**Putative GDP-L-fucose synthase 2 (GER2), Arabidopsis thaliana**

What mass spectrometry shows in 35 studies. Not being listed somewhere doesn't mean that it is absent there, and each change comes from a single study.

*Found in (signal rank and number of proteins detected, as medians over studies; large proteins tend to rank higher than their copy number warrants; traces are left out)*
  seed — #930 of 7800 (1 study)
  root — #1000 of 5700 (6 studies, 750 to 1100)
  leaf epidermis — #1200 of 3700 (1 study)
  rosette — #1400 of 3800 (3 studies, 1200 to 1600)
  seedling — #1600 of 4300 (13 studies, middle half 1300 to 1800)
  dry seed — #1300 of 2800 (1 study)
  shoot — #1800 of 4400 (5 studies, 1200 to 2100)
  whole plant — #2000 of 4600 (4 studies, 1000 to 3300)
  leaf epidermis (Arabidopsis thaliana with Fusarium graminearum) — #1800 of 3600 (1 study)
  leaf — #1700 of 3100 (4 studies, 1200 to 2100)

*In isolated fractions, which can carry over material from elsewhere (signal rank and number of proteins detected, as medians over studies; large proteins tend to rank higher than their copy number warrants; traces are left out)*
  hypocotyl, cytosol — #290 of 2900 (1 study)
  cell suspension culture, soluble fraction — #1600 of 6000 (1 study)

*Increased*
  proUBQ10::sfGFP-MfnG (OMY-producing) vs wild type — roots of 14-day-old Arabidopsis thaliana seedlings grown on MS Gelzan plates — 1.9x (n=3)
  proUBQ10::sfGFP-MfnG (OMY-producing) vs wild type — shoots of 14-day-old Arabidopsis thaliana seedlings grown on MS Gelzan plates — 1.5x (n=3)
  nitrogen starvation vs control with nitrogen, in atg5 knockout — Arabidopsis thaliana plants — 1.6x (n=4)

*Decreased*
  G. diazotrophicus PAL5 volatiles (21 days) vs no volatiles — roots of Arabidopsis thaliana seedlings — 1.7x (n=3)